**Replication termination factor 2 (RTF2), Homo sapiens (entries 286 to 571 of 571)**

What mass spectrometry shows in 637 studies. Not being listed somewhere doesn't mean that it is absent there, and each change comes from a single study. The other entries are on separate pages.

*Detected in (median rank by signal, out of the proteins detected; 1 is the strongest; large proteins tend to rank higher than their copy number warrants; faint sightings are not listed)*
  patient-derived glioblastoma cells  #2600 of 4100 (1 study)
  CD4+CCR6+ T cells  #2900 of 5000 (1 study)
  SeAx cells  #2400 of 3500 (1 study)
  U-87 MG cells  #3700 of 7900 (2 studies, 3500 to 3800)
  urothelial tumoroids  #2500 of 3800 (1 study)
  SK-OV-3 cells  #2600 of 3900 (1 study)
  HK-2 cells (Homo sapiens with Severe acute respiratory syndrome coronavirus 2)  #2700 of 4300 (1 study)
  pancreatic tumor  #3800 of 8200 (2 studies, 3400 to 4100)
  1321N1 cells  #4300 of 11000 (1 study)
  COR-L24 cells  #3800 of 8500 (1 study)
  SK-MEL-239 cells  #2800 of 4700 (1 study)
  NBL-S cells  #2600 of 3900 (1 study)
  Hep3B2.1-7 cells  #3400 of 6600 (1 study)
  Ewing sarcoma xenograft tumors (Homo sapiens with Mus musculus)  #3100 of 5600 (1 study)
  chronic lymphocytic leukemia cells  #2500 of 3600 (2 studies, 2100 to 2900)
  cerebral organoids  #3300 of 6100 (3 studies, 1500 to 3900)
  fibroblasts  #3600 of 7500 (2 studies, 3300 to 3900)
  A1847 cells  #2800 of 4400 (1 study)
  NB1 cells  #3800 of 8300 (2 studies, 3600 to 4100)
  SiHa cells (Homo sapiens with Human papillomavirus type 16)  #2600 of 3900 (1 study)
  metastatic pancreatic ductal adenocarcinoma tumor  #3500 of 7000 (1 study)
  HEK293T cells  #3400 of 6300 (29 studies, middle half 2500 to 3800)
  intermediate monocytes  #2700 of 4100 (1 study)
  pluripotent stem cell-derived neurons  #2700 of 4100 (1 study)
  Calu-3 cells  #3700 of 7400 (2 studies, 3100 to 4300)
  PSN1 cells  #4000 of 8900 (1 study)
  AGS cells  #3100 of 5300 (3 studies, 2900 to 3300)
  HEK293 Flp-In cells  #3900 of 8400 (1 study)
  KCNR cells  #4000 of 8700 (1 study)
  LS180 cells  #4500 of 11000 (1 study)
  QBI-293 cells  #3600 of 7000 (1 study)
  PEO1 cells  #3500 of 6300 (1 study)
  breast  #3600 of 6600 (2 studies, 3100 to 4000)
  naive pluripotent stem cells  #2900 of 4300 (1 study)
  trophectoderm-like cells  #4100 of 8600 (1 study)
  SCC13 cells  #2900 of 4400 (1 study)
  aortic endothelial cells  #4100 of 8600 (1 study)
  soleus muscle  #3400 of 5800 (1 study)
  HEL92.1.7 cells  #3400 of 5800 (1 study)
  memory T cells  #3300 of 5500 (1 study)
  HEL cells  #3300 of 5500 (1 study)
  HUVEC  #3800 of 7500 (4 studies, 2700 to 4700)
  kidney endothelial cells  #4100 of 8500 (1 study)
  NT2-D1 cells  #3100 of 4800 (1 study)
  cancer-associated fibroblasts  #3700 of 6700 (2 studies, 2800 to 4600)
  peripheral blood leukemia cells  #3400 of 5700 (2 studies)
  placenta barrier model  #3800 of 7000 (1 study)
  BE(2)-C cells  #3900 of 7400 (1 study)
  liver endothelial cells  #4200 of 8400 (1 study)
  induced neurons  #4000 of 7600 (3 studies, 3500 to 5400)
  lung endothelial cells  #4200 of 8500 (1 study)
  induced pluripotent stem cells  #4100 of 7800 (11 studies, middle half 3300 to 4600)
  Panc 10.05 cells  #3400 of 5500 (1 study)
  A549 cells (Homo sapiens with Influenza A virus)  #4300 of 8600 (3 studies, 3000 to 4300)
  kidney tubular epithelial cells  #4400 of 9200 (1 study)
  H1299 cells  #4000 of 7500 (2 studies, 3100 to 4900)
  HCCLM3 cells  #3500 of 5800 (1 study)
  SK-N-BE(2)-C cells  #3200 of 4700 (1 study)
  myotubes  #3200 of 4800 (1 study)
  HPAF-II cells  #3300 of 4900 (1 study)
  ovarian tumor  #4000 of 7300 (3 studies, 3600 to 5800)
  bone marrow plasma cells  #3600 of 5900 (1 study)
  HFFF2 cells (Homo sapiens with Human betaherpesvirus 5)  #3900 of 6800 (1 study)
  GP2d cells  #3700 of 6200 (1 study)
  HPNE cells  #3300 of 4900 (1 study)
  brain organoids (Homo sapiens with Oropouche virus)  #3400 of 5200 (1 study)
  prostate cancer cells  #4700 of 9600 (1 study)
  lung  #4700 of 9800 (2 studies, 4100 to 5300)
  THP-1 macrophages  #3800 of 6300 (2 studies, 3500 to 4100)
  colorectal tumor  #4300 of 8000 (2 studies, 3000 to 5600)
  brain microvascular endothelial cells  #3700 of 5900 (2 studies, 2800 to 4500)
  Capan-2 cells  #3300 of 4900 (1 study)
  low-grade serous ovarian carcinoma cell lines  #3500 of 5500 (1 study)
  RCC4 cells  #3800 of 6300 (1 study)
  22Rv1 cells  #3800 of 6000 (3 studies, 2700 to 3900)
  germinal vesicle oocytes  #3800 of 6000 (1 study)
  blood outgrowth endothelial cells  #4500 of 8300 (1 study)
  cardiac endothelial cells  #4500 of 8400 (1 study)
  liver  #4300 of 7500 (2 studies, 4000 to 4500)
  A2780 cells  #4300 of 7600 (2 studies, 4200 to 4400)
  dermal fibroblasts  #3900 of 6100 (4 studies, 2700 to 4900)
  kidney tubulointerstitium  #4100 of 6800 (1 study)
  neural stem cells  #4600 of 8400 (2 studies, 4200 to 5000)
  iPSC-derived neurons  #4600 of 8200 (2 studies, 3400 to 5700)
  cholangiocytes  #4400 of 7500 (1 study)
  lung tumor  #4200 of 6800 (2 studies, 4000 to 4300)
  esophagus  #3900 of 6000 (1 study)
  LPS141 cells  #4100 of 6600 (1 study)
  DU145 cells  #4000 of 6200 (2 studies)
  retinal pigment epithelium  #4300 of 7100 (1 study)
  cervical squamous cell carcinoma cells  #4100 of 6300 (1 study)
  iPSC-derived myoblasts  #3900 of 5700 (1 study)
  peripheral blood AML blasts  #3900 of 5500 (1 study)
  skin organoid epidermis  #4400 of 7100 (1 study)
  pluripotent stem cells  #3900 of 5600 (1 study)
  blastocyst  #4000 of 5800 (1 study)
  medulloblastoma  #4600 of 7700 (2 studies, 4100 to 5100)
  synovial membrane  #4400 of 7000 (1 study)
  Merkel cell carcinoma xenograft tumor (Homo sapiens with Mus musculus)  #5500 of 11000 (1 study)
  microglia  #4500 of 7200 (1 study)
  SaOS-2 cells  #4500 of 7000 (1 study)
  fibroblasts (Homo sapiens with Human betaherpesvirus 5)  #4400 of 6900 (1 study)
  TT cells  #4800 of 8100 (1 study)
  pancreas  #4200 of 6200 (1 study)
  iPSC-derived cardiac cells  #4500 of 6800 (1 study)
  umbilical vein endothelial cells  #4400 of 6700 (1 study)
  KM12SM cells  #4500 of 6700 (1 study)
  OV231 cells  #4700 of 7200 (1 study)
  liver sinusoidal endothelial cells  #4600 of 6800 (1 study)
  U251 cells  #4600 of 6600 (2 studies, 3800 to 5400)
  medulloblastoma tumor  #5100 of 8300 (1 study)
  LS1034 cells  #5000 of 7900 (1 study)
  iPSC-derived retinal pigment epithelium  #4900 of 7600 (1 study)
  glioblastoma cells  #5300 of 8700 (2 studies, 3900 to 6800)
  articular chondrocytes  #4900 of 7200 (1 study)
  colon organoids  #5000 of 7500 (1 study)
  valve interstitial cells  #5100 of 7600 (1 study)
  head and neck squamous cell carcinoma tumor  #5600 of 9200 (1 study)
  THP-1 macrophages (Homo sapiens with Vaccinia virus)  #5000 of 7200 (1 study)
  H441 cells  #5200 of 7600 (1 study)
  D283 Med cells  #6100 of 9600 (1 study)
  prefrontal cortex  #5900 of 8500 (1 study)
  iPSC-derived macrophages  #6100 of 9100 (1 study)

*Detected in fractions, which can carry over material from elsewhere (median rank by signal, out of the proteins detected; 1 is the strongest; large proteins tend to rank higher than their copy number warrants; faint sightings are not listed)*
  HEK293F cells, sucrose cushion pellet  #140 of 2000 (1 study)
  IMR-90 cells, insoluble fraction  #2000 of 7300 (1 study)

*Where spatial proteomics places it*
  nucleus  Flp-In 293 cells, U2OS cells, THP-1 cells, CFBE41o- cells
  cytosol  SGBS adipocytes, SGBS preadipocytes

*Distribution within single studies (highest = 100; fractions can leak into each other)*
  haematopoietic and lymphoid cancer cell lines 100, breast cancer cell lines 45, skin cancer cell lines 45, large intestine cancer cell lines 42, down to biliary tract cancer cell lines 22
  SK-BR-3 cells 100, MCF7 cells 97, LCC2 cells 86, HCC1954 cells 83, down to HCC1187 cells 45
  HCC1419 cells 100, SUM149PT cells 81, MCF7 cells 79, MDA-MB-157 cells 78, down to CAL-51 cells 47
  HT-29 cells 100, RKO cells 62, induced pluripotent stem cells 38
  PL-21 cells 100, SIG-M5 cells 92, NB4 cells 82, UT-7 cells 73, down to HEL92.1.7 cells 29
  SK-MEL-1 cells 100, SK-MEL-3 cells 72, SH-4 cells 59, G-361 cells 55, down to A375 cells 38
  SU.86.86 cells 100, COR-L24 cells 97, KYSE-270 cells 91, TT cells 46
  PH5CH hepatocytes 100, HLF cells 87, HuH-1 cells 84, HepG2 cells 75, down to PLC/PRF/5 cells 35
  MCF7 cells 100, BLM cells 95, NCI-H2030 cells 73, SK-MEL-147 cells 69, down to K562 cells 17
  SW1990 cells 100, AsPC-1 cells 71, PANC-1 cells 65, MIA PaCa-2 cells 59, down to Panc 10.05 cells 33
  PH5CH-LTm cells 100, PH5CM-LTb1 cells 87, PH5CH cells 55, HLF cells 47, down to PLC/PRF/5 cells 19
  NOMO-1 cells 100, MOLM-16 cells 96, K562 cells 40
  fractions of HEK293T cells: whole 100, microsomes 83, REEP5-positive ER membrane vesicles 40
  fractions of HEK293T cells: whole 100, microsomes 76, SEC61b-positive ER membrane vesicles 44

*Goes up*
  NS1 G184R vs NS1 G184 virus (dsRNA-binding mutant, F103/M106 background) — human A549 cells — 1.8-fold (n=6)
  EBV infection (2 days) vs uninfected — primary B cells isolated from human peripheral blood and cultured — 1.3-fold (n=3)
  BT-549 triple-negative breast cancer cells vs non-tumorigenic MCF-10A cells — human BT-549 breast cancer cells vs human MCF-10A breast epithelial cells — 2.8-fold (n=9)
  primary colorectal carcinoma vs normal adjacent mucosa — colon tissue of patients with metastatic colorectal cancer — 3-fold (n=4)
  conversion into adipocyte-like cells vs non-converted fibroblasts — normal human dermal fibroblasts cultured in vitro — 5.4-fold (n=6)
  neoplastic parenchyma vs histologically healthy acinar parenchyma — microdissected parenchymal regions of pancreas from pancreatic ductal adenocarcinoma patients — 2.7-fold (n=9)
  heat shock vs control — crude chromatin fraction of human HEK293 cells — 3.6-fold (n=3)
  heat shock followed by recovery vs control — crude chromatin fraction of human HEK293 cells — 3.1-fold (n=3)
  chronic heat stress 39 °C for 1 day vs 37 °C, wild type — human HEK293T cells — 1.6-fold (n=3)
  MG132 vs DMSO in cysteine-free medium — human HEK293T cells — 1.7-fold (n=4)
  MG132 (from 2 h after infection) vs no MG132, in vaccinia virus infection at 12 h — human HFFF-TERT fibroblasts — 2.2-fold (n=3)
  day 1 vs day 0 of doxycycline-induced NGN3 differentiation — human NGN3-inducible iPSC-derived neurons (NGN3m line) differentiated in culture — 2.1-fold (n=3)
  day 3 vs day 0 of doxycycline-induced NGN3 differentiation — human NGN3-inducible iPSC-derived neurons (NGN3m line) differentiated in culture — 2-fold (n=3)
  hepatocellular carcinoma tumor vs adjacent non-tumor tissue — liver tissue from patients with hepatocellular carcinoma — 1.8-fold (n=124)
  MDA-MB-231 triple-negative breast cancer cells vs non-tumorigenic MCF-10A cells — human MDA-MB-231 breast cancer cells vs human MCF-10A breast epithelial cells — 7-fold (n=9)
  STAU1 knockdown vs control — human RD embryonal rhabdomyosarcoma cells — 2-fold (n=3)
  12 h after enzymatic dissociation vs undissociated monolayer — human induced pluripotent stem cell-derived retinal pigment epithelium monolayers — 1.6-fold (n=3)
  48 h after enzymatic dissociation vs undissociated monolayer — human induced pluripotent stem cell-derived retinal pigment epithelium monolayers — 1.7-fold (n=3)
  VZV infection (22 h) vs uninfected — human SK-N-BE2 neuroblastoma cells — 1.6-fold (n=4)
  TBXT-inhibiting DARPin D4 vs control DARPin E3_5, both with non-targeting sgRNA — human UM-Chor1 chordoma cells expressing Cas9 — 1.6-fold (n=3)

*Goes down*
  6 Gy irradiation (48 h) vs untreated, in PBRM1 knockout cells — human 1BR3-hTERT immortalized fibroblasts — 2-fold (n=2)
  22Rv1 prostate cancer cells vs benign RWPE-1 cells, both in MEM — human 22Rv1 prostate cancer cells vs human RWPE-1 benign prostate epithelial cells — 3.6-fold (n=3)
  thalidomide-degrader-resistant vs parental — human A1847 ovarian cancer cells — 1.8-fold (n=4)
  CR-1-31-B (10 nM, 36 h) vs DMSO — BRAF-inhibitor-resistant human A375R melanoma cells selected with PLX4032 — 1.5-fold (n=4)
  gefitinib (48 h) vs untreated, both with control siRNA — human A431 epidermoid carcinoma cells — 1.4-fold (n=3)
  gefitinib (48 h) vs untreated, both with BCL6 siRNA — human A431 epidermoid carcinoma cells — 1.3-fold (n=3)
  PR8 virus with NS1 F103/M106 infection vs mock — human A549 cells — 1.7-fold (n=6)
  influenza A virus infection (18 h) vs mock — human A549 cells — 1.8-fold (n=3)
  SARS-CoV-2 infection (24 h) vs uninfected — human A549-ACE2 cells — 1.6-fold (n=2)
  novel reassortant OROV infection vs mock — brain organoids derived from human induced pluripotent stem cells — 3.8-fold (n=3)
  RS-35d (20 µM, 24 h) vs DMSO vehicle — human BxPC-3 pancreatic ductal adenocarcinoma cells — 1.9-fold (n=3)
  tazemetostat vs DMSO, wild-type HIV-1 infection — human CD4+ T cells infected in vitro with wild-type HIV-1 — 1.6-fold (n=6)
  interferon gamma (600 ng/ml, 48 h) vs DMSO vehicle control — colorectal cancer patient-derived organoid cells expanded in culture — 1.6-fold (n=3)
  1% O2 vs 20% O2 for 7 days — primary human coronary artery endothelial cells cultured for 7 days — 1.6-fold (n=5)
  STM METTL3 inhibitor vs DMSO — cultured human cells — 1.4-fold (n=4)
  HSV-1 infection 36 h vs 0 h — human gingival fibroblasts cultured in vitro — 1.7-fold (n=3)
  HSV-1 infection 48 h vs 0 h — human gingival fibroblasts cultured in vitro — 2-fold (n=3)
  HSV-1 infection 72 h vs 0 h — human gingival fibroblasts cultured in vitro — 1.7-fold (n=3)
  gefitinib-resistant HCC827/GR vs parental HCC827 — human HCC827 lung adenocarcinoma cells — 2-fold (n=3)
  MRPS27 knockout vs wild type — human HEK293 cells — 2.7-fold (n=4)
  MRPS31 knockout vs wild type — human HEK293 cells — 1.9-fold (n=4)
  BI03058451 (1 µM, 24 h) vs DMSO — human HEK293 cells — 2.7-fold (n=3)
  cycloheximide (100 µg/ml, 24 h) vs DMSO — human HEK293 cells — 2.7-fold (n=3)
  CC-885 (1 µM, 24 h) vs DMSO — human HEK293 cells — 2.6-fold (n=3)
  COX6B1 knockout vs wild type — human HEK293 cells — 1.7-fold (n=3)
  chronic heat stress 39 °C for 1 day vs 37 °C, Hsp90β knockout — human HEK293T cells — 1.5-fold (n=3)
  FBXO31 D334N vs wild-type FBXO31, both induced with Shield-1 for 12 h — FBXO31-knockout human HEK293T cells carrying Shield-1-inducible DD-FLAG-FBXO31 — 1.4-fold (n=3)
  14 days on 2D polystyrene vs day 0 — CD34-positive hematopoietic stem cells from mobilized peripheral blood of healthy donors, expanded in vitro — 2-fold (n=4)
  vaccinia virus 12 h vs 18 h mock — human HFFF-TERT fibroblasts — 1.8-fold (n=3)
  vaccinia virus 18 h vs 18 h mock — human HFFF-TERT fibroblasts — 2.2-fold (n=3)
  MVA infection (12 h) vs mock-infected — human HFFF-TERT telomerase-immortalised foreskin fibroblasts — 1.8-fold (n=2)
  MVA infection (18 h) vs mock-infected — human HFFF-TERT telomerase-immortalised foreskin fibroblasts — 2.2-fold (n=2)
  MVA infection with cytosine arabinoside (18 h) vs mock-infected — human HFFF-TERT telomerase-immortalised foreskin fibroblasts — 1.8-fold (n=2)
  narciclasine (24 h) vs DMSO — human HMC3 microglial cells — 1.9-fold (n=3)
  Torin2 (24 h) vs DMSO — human HMC3 microglial cells — 2.1-fold (n=3)
  PSTK knockout vs wild type, both treated with BSO — human HT-1080 cells — 1.5-fold (n=5)
  PHD2 and GSTP1 double knockout vs control — human HT29 colorectal cancer cells — 1.7-fold (n=3)
  ionizing radiation-induced senescence vs proliferating cells — human hTERT RPE-1 retinal pigment epithelial cells — 2.5-fold (n=4)
  MERS-CoV infection (24 h) vs mock — human Huh7 hepatoma cells — 1.4-fold (n=3)
  replicative senescent vs proliferative, both ATP-supplemented — NP-40-soluble fraction of human IMR90 lung fibroblasts — 1.5-fold (n=4)
  replicative senescence vs proliferative cells — human IMR90 lung fibroblasts — 1.6-fold (n=4)
  day 4 vs day 0 of neuronal differentiation — H9 human embryonic stem cells differentiating into induced neurons by NGN2 induction — 1.5-fold (n=2)
  day 6 vs day 0 of neuronal differentiation — H9 human embryonic stem cells differentiating into induced neurons by NGN2 induction — 1.3-fold (n=2)
  day 12 vs day 0 of neuronal differentiation — H9 human embryonic stem cells differentiating into induced neurons by NGN2 induction — 1.3-fold (n=2)
  ATG12 knockout vs wild type — day-12 induced neurons derived from human H9 embryonic stem cells — 1.4-fold (n=3)
  day 7 of neuronal induction vs undifferentiated iPSCs — human iPSC-derived cells carrying doxycycline-inducible NGN2, cultured feeder-free — 2.2-fold (n=3)
  day 14 of neuronal induction vs undifferentiated iPSCs — human iPSC-derived cells carrying doxycycline-inducible NGN2, cultured feeder-free — 2.4-fold (n=3)
  day 60 vs day 5 of maturation, wild type — human iPSC-derived cardiomyocytes — 5.4-fold (n=3)
  day 60 vs day 5 of maturation, cTnC D65A mutant — human iPSC-derived cardiomyocytes — 2.5-fold (n=3)
  day 7 of neuronal differentiation vs undifferentiated iPSCs — human KOLF2.1J iPSCs differentiated into neurons in culture — 1.6-fold (n=5)
  day 14 of neuronal differentiation vs undifferentiated iPSCs — human KOLF2.1J iPSCs differentiated into neurons in culture — 1.9-fold (n=5)
  day 21 of neuronal differentiation vs undifferentiated iPSCs — human KOLF2.1J iPSCs differentiated into neurons in culture — 1.9-fold (n=5)
  day 5 vs day 3 of doxycycline-induced NGN3 differentiation — human NGN3-inducible iPSC-derived neurons (NGN3m line) differentiated in culture — 1.6-fold (n=3)
  HSV-1 (MOI 0.1, 5 days) vs mock infection — human iPSC-derived (KOLF2.1J) neurons differentiated for 21 days — 1.8-fold (n=3)
  HSV-1 (MOI 1, 5 days) vs mock infection — human iPSC-derived (KOLF2.1J) neurons differentiated for 21 days — 1.7-fold (n=3)
  differentiation day 1 (24 h) vs proliferating myoblasts (day -1) — immortalized human KM155C25 skeletal muscle satellite cells — 1.4-fold (n=3)
  differentiation day 3 (72 h) vs proliferating myoblasts (day -1) — immortalized human KM155C25 skeletal muscle satellite cells — 1.4-fold (n=3)
  differentiation day 4 (96 h) vs proliferating myoblasts (day -1) — immortalized human KM155C25 skeletal muscle satellite cells — 1.5-fold (n=3)
  LNCaP prostate cancer cells vs benign RWPE-1 cells, both in MEM — human LNCaP prostate cancer cells vs human RWPE-1 benign prostate epithelial cells — 2.4-fold (n=3)
  compound T (48 h) vs DMSO — human LNCaP cells — 2.3-fold (n=3)
  day 15 of differentiation vs day 0, wild type — human LUHMES cells differentiated towards neurons in culture — 2.4-fold (n=3)
  tamoxifen-resistant (TAMR) vs parental, both serum-starved and unstimulated — human MCF7 breast cancer cells — 1.8-fold (n=3)
  CD44 siRNA knockdown vs control — human MDA-MB-231 breast cancer cells — 1.4-fold (n=3)
  palbociclib (7 days) vs DMSO, in serum-containing medium — human MDA-MB-231 breast cancer cells — 2.8-fold (n=2)
  palbociclib (7 days) vs DMSO, serum-free medium for the last 24 h — human MDA-MB-231 breast cancer cells — 2.2-fold (n=3)
  palbociclib (7 days) vs DMSO — serum-free culture medium of human MDA-MB-231 breast cancer cells — 1.5-fold (n=3)
  JPH203 vs untreated — human MIA PaCa-2 pancreatic cancer cells — 1.5-fold (n=3)
  E14 (1 µM, 18 h) vs DMSO — human MM.1S multiple myeloma cells — 1.7-fold (n=4)
  100 nM crenolanib vs DMSO control — human MOLM-14 acute myeloid leukemia cells — 1.7-fold (n=3)
  day 10 vs day 1 of differentiation, with IGF1 — primary human myotubes differentiated in culture from skeletal muscle myoblasts in serum-free medium — 1.7-fold (n=4)
  compound T (48 h) vs DMSO — human NCI-H660 cells — 1.6-fold (n=3)
  vvDD-IL2 vaccinia virus infection vs mock — human PANC-1 pancreatic carcinoma cells — 1.4-fold (n=4)
  PRLX-93936 (500 nM, 10 h) vs DMSO — human PANC-1 pancreatic cancer cells — 1.5-fold (n=3)
  500 nM brequinar (7 days) vs DMSO — human PaTu-8902 pancreatic cancer cells — 1.6-fold (n=3)
  5 uM brequinar (7 days) vs DMSO — human PaTu-8902 pancreatic cancer cells — 1.6-fold (n=3)
  PC3 prostate cancer cells vs benign RWPE-1 cells, both in MEM — human PC3 prostate cancer cells vs human RWPE-1 benign prostate epithelial cells — 2-fold (n=3)
  compound T (48 h) vs DMSO — human PC3 cells — 2.9-fold (n=3)
  ZNF217 knockout vs wild type — human RC-K8 lymphoma cell clones — 1.6-fold (n=4)
  palbociclib 6 days vs 2 days — human RPE1 cells arrested in G1 with palbociclib — 1.4-fold (n=3)
  KSFM vs MEM culture medium in RWPE-1 cells — human RWPE-1 benign prostate epithelial cells — 1.7-fold (n=3)
  differentiated vs undifferentiated, wild type — human SH-SY5Y neuroblastoma cells — 1.8-fold (n=3)
  FT671 vs DMSO, undifferentiated — human SH-SY5Y neuroblastoma cells — 2.1-fold (n=3)
  differentiation for 10 days vs undifferentiated, wild type — human SH-SY5Y neuroblastoma cells — 2-fold (n=3)
  MZ1-resistant vs parental — human SUM159 breast cancer cells — 1.9-fold (n=4)
  hypoxia vs normoxia, both at pH 6.4 — human SW1222 colorectal cancer cells — 2.2-fold (n=3)
  acidic pH 6.4 vs pH 7.4, both in hypoxia — human SW1222 colorectal cancer cells — 1.7-fold (n=3)
  oxaliplatin vs untreated, both with OGT knockdown — human SW620 colorectal cancer cells — quantified only in siOGT (n=3)
  SW620 vs SW480 cells — human SW620 colorectal adenocarcinoma cells vs human SW480 colorectal adenocarcinoma cells — 1.8-fold (n=3)
  Semliki Forest virus infection vs mock — human THP-1 cells — 5.3-fold (n=4)
  MVA infection (4 h) vs mock-infected (4 h) — PMA-differentiated human THP-1 macrophages — 1.5-fold (n=2)
  MVA infection (12 h) vs mock-infected (12 h) — PMA-differentiated human THP-1 macrophages — 2.4-fold (n=2)
  MVA infection with cytosine arabinoside (12 h) vs mock-infected (12 h) — PMA-differentiated human THP-1 macrophages — 2.2-fold (n=2)
  heat-inactivated MVA (12 h) vs mock-infected (12 h) — PMA-differentiated human THP-1 macrophages — 1.4-fold (n=2)
  DON plus prostratin vs untreated — human U937 promonocytic cells — 1.5-fold (n=3)
  reconditioning with whole blood vs decellularized — tissue-engineered human veins — 1.7-fold (n=15)

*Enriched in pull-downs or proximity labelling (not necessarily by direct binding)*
  ARNTL pull-down vs IgG, enzalutamide-resistant 42D cells — RIME pull-downs from human 42D enzalutamide-resistant prostate cancer cells — quantified only in ARNTL 42D (n=4)
  IL-23alpha co-IP vs empty vector, both UV-irradiated — co-immunoprecipitates from transfected human cells — 2.3-fold (n=3)
  anti-FLAG (FLAG-TCF7L1) pull-down vs IgG control — chromatin immunoprecipitates from doxycycline-induced human H9-TCF7L1 embryonic stem cells — quantified only in FLAG-TCF7L1 (n=3)
  SRBD1-HA pull-down vs parental cells without HA tag — anti-HA pull-downs from formaldehyde-crosslinked human HAP1 cells — 2.2-fold (n=4)
  RBM42-APEX2 pull-down vs parental control without APEX2, untreated — streptavidin pull-downs of biotinylated nuclear proteins from human HCT116 cells — quantified only in RBM42-APEX2 untreated (n=3)
  CPOX-HA pull-down vs mock — anti-HA pull-downs from human HEK293 cells — 2.1-fold (n=4)
  organic solvent extraction of cross-linked nucleic acid-protein complexes vs total cell lysate — human 293T cells — 4.9-fold (n=3)
  ERα BAR vs no-primary-antibody control — BAR pull-downs from human MCF7 cells — 5.6-fold (n=3)
  TRIM24 pull-down vs IgG — RIME pull-downs from human MCF-7 cells — quantified only in MCF-7 TRIM24 (n=4)
  anti-PCGF6 pull-down vs rabbit IgG, DMSO-treated cells — RIME pull-downs from human OCI-Ly7 lymphoma cells — quantified only in PCGF6 DMSO (n=4)
  TurboID-PML wild type vs TurboID alone — streptavidin pull-downs from human U2OS cell lines stably expressing TurboID constructs — quantified only in PML WT (n=3)
  GFP-VPS4a pull-down vs GFP control pull-down — anti-GFP pull-downs from human U2OS cells — quantified only in VPS4a bait (n=3)
  TurboID-Δ133p53α pull-down vs TurboID alone — streptavidin pull-downs from human U2OS Flp-In T-REx cells expressing TurboID fusions, induced with tetracycline for 24 h — quantified only in Δ133p53α (n=3)
  TurboID-Δ40p53α pull-down vs TurboID alone — streptavidin pull-downs from human U2OS Flp-In T-REx cells expressing TurboID fusions, induced with tetracycline for 24 h — quantified only in Δ40p53α (n=3)

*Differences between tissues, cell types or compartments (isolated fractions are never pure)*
  CAF secretome vs colorectal cancer cell secretome — Homo sapiens culture medium — 1.5-fold lower (n=9)
  cancer-associated fibroblasts vs cancer cell lines — Homo sapiens — 2-fold lower (n=3)
  nucleus vs cytosol, resting cells — Homo sapiens CD4+ T cells — 1.5-fold lower (n=3)
  membrane/organelle fraction vs cytosol, resting cells — Homo sapiens CD4+ T cells — 1.8-fold lower (n=3)
  isolated cerebral vessels vs bulk cortical tissue — cortical brain tissue of healthy adult humans — 6.1-fold higher (n=4)
  fibroblasts vs iPSCs — Homo sapiens — 1.3-fold higher (n=3)
  foreskin fibroblasts vs HS980 embryonic stem cells — Homo sapiens — 1.3-fold higher (n=3)
  nuclear fraction vs cytoplasmic fraction — Homo sapiens HEK293F cells — 4.2-fold higher (n=4)
  microsomes vs cell lysate — human HEK293T cells expressing cleavable epitope-tagged SEC61b — 1.4-fold lower (n=3)
  HT-29 cells vs iPSCs — Homo sapiens — 2.6-fold higher (n=3)
  low-density vs normal-density neutrophils, both from G-CSF-treated donors — Homo sapiens — 3.7-fold higher (n=6)
  hSYN1::dTomato+ neurons vs SOX2::EGFP+ progenitors at day 60 — Homo sapiens — 1.3-fold lower (n=3)
  RKO cells vs iPSCs — Homo sapiens — 1.6-fold higher (n=3)

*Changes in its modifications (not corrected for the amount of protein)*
  K222 acetylation (Q9BY42): MS-275 (3 µM, 24 h) vs untreated — human HAP1 cells — 1.6-fold higher (n=3)
  S207 phosphorylation (Q9BY42): 10% serum (10 min) vs untreated — human BT-474 cells — 2.3-fold lower (n=4)
  S207 phosphorylation (Q9BY42): 10% serum (10 min) vs untreated — human cardiac myocytes (HCM) in culture — 1.6-fold lower (n=4)